== Saccharomyces cerevisiae RRP43 – Exosome complex component RRP43 ==

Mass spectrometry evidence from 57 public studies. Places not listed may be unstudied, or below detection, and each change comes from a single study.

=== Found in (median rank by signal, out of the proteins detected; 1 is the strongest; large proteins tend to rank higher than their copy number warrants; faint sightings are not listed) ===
- cultured cells	rank 1600 of 3500 (55 studies, middle half 1300 to 1900)

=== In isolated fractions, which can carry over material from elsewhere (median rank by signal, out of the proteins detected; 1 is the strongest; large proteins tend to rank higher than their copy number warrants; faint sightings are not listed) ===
- cultured cells, 78,000 g pellet	rank 740 of 2800 (1 study)
- cultured cells, chromatin	rank 1100 of 4300 (2 studies, 1000 to 1100)

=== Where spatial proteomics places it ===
- nucleus	yeast cells

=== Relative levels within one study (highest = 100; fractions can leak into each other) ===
- fractions of cultured cells: 78,000 g pellet 100, 24,000 g pellet 49, cytosol 44, 1,000 g pellet 32, down to 6,000 g pellet 22

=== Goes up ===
- 42 °C for 30 min vs 25 °C — insoluble pellet fraction of Saccharomyces cerevisiae cultures — 7.7× (n=3)

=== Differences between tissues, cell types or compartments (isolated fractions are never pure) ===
- pellet vs supernatant fraction, unstressed — high-speed sedimentation fractions of cross-linked lysate of Saccharomyces cerevisiae cells expressing Myc-tagged Tpk3 — 5.6× higher (n=3)